Title: Ptgr1 – Prostaglandin reductase 1 in Rattus norvegicus

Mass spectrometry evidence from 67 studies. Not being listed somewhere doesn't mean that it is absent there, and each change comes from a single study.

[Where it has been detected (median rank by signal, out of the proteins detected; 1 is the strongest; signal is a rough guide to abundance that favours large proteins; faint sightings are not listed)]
* saliva | no. 25 of 360 (1 study)
* bronchoalveolar lavage fluid | no. 52 of 470 (1 study)
* primary hepatocytes | no. 180 of 2200 (1 study)
* PC12 cells | no. 260 of 3600 (3 studies, 120 to 990)
* left atrium | no. 340 of 5600 (1 study)
* right atrium | no. 390 of 5700 (1 study)
* ovary | no. 280 of 2400 (1 study)
* heart ventricle | no. 360 of 2100 (1 study)
* right ventricle | no. 460 of 3200 (2 studies, 360 to 560)
* left ventricle | no. 610 of 5400 (1 study)
* cultured neuronal cells | no. 660 of 6300 (1 study)
* heart left ventricle | no. 510 of 3300 (5 studies, 390 to 990)
* liver | no. 560 of 3000 (14 studies, middle half 490 to 670)
* cardiomyocytes | no. 730 of 3000 (3 studies, 380 to 970)
* heart | no. 640 of 2100 (14 studies, middle half 500 to 770)
* astrocytes | no. 1000 of 3700 (1 study)
* liver microtissues | no. 500 of 880 (1 study)
* Sertoli cells | no. 1200 of 4400 (1 study)
* lung | no. 1400 of 5100 (3 studies, 1100 to 2500)
* testis | no. 1100 of 3000 (4 studies, 690 to 1400)
* cardiomyocyte-neuron co-culture | no. 1100 of 2500 (1 study)
* neurointermediate lobe of pituitary | no. 1900 of 7400 (2 studies, 1500 to 2200)
* cochlea | no. 1000 of 2000 (1 study)
* cardiac fibroblasts | no. 1300 of 2800 (1 study)
* kidney | no. 1600 of 4000 (6 studies, 1000 to 2200)
* kidney tubules | no. 2100 of 5900 (1 study)
* spermatocytes | no. 1800 of 4300 (1 study)
* colon | no. 1200 of 1800 (1 study)
* spinal cord | no. 2600 of 4600 (2 studies, 1800 to 3400)
* RCS cells | no. 2300 of 3400 (1 study)
* atrial cardiomyocytes | no. 2800 of 4400 (1 study)
* spermatids | no. 2800 of 4200 (1 study)
* submandibular gland | no. 3000 of 4700 (1 study)
* glomerulus | no. 3700 of 6200 (1 study)
* bone marrow mesenchymal stromal cells | no. 4500 of 7300 (1 study)
* primitive heart tube | no. 4500 of 7100 (1 study)
* heart primordium | no. 4900 of 7200 (1 study)

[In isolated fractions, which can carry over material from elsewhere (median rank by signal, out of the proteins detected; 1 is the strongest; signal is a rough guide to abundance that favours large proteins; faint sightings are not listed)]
* PC12 cells, culture medium | no. 120 of 1900 (1 study)
* cultured neuronal cells, culture medium | no. 370 of 2900 (1 study)
* outer renal cortex, depleted of abundant proteins | no. 360 of 1500 (1 study)
* juxtamedullary renal cortex, depleted of abundant proteins | no. 380 of 1500 (1 study)
* liver, microsomes | no. 960 of 5400 (1 study)

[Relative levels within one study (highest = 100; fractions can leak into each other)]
* liver 100, heart 46, testis 36, kidney 16, down to spleen 2
* testis 100, kidney 53, lung 42

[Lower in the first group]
* colonic epithelial cells isolated from male Wistar Munich rats; bile acid diet (1% w/w, 10 days) vs control diet: 1.6-fold (n=5)
* ventricular heart tissue of 3-week-old rats; Rbm20 knockout vs wild type: 1.7-fold (n=8)
* liver of rats; ZSF1 obese HFpEF vs WKY control: 1.8-fold (n=5)
* neonatal rat ventricular myocytes in culture; Tbx18 transduction vs GFP transduction: 1.7-fold (n=5)

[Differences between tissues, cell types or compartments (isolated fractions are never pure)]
* Rattus norvegicus; brain vs liver: quantified only in liver (n=3)
* Rattus norvegicus; cardiac fibroblasts vs cardiomyocytes: 2.9-fold lower (n=3)
* Rattus norvegicus; kidney vs liver: 2.4-fold lower (n=3)
* Rattus norvegicus; tubules vs glomeruli, after ex vivo perifusion: 4-fold higher (n=3)
* Rattus norvegicus; liver vs brain: 30-fold higher (n=8, technical repeats)
* Rattus norvegicus; skeletal muscle vs heart: 11-fold lower (n=8, technical repeats)
* Rattus norvegicus; testis vs liver, both fresh frozen: 1.7-fold lower (n=4)
* Rattus norvegicus; testis vs kidney: 1.9-fold higher (n=4)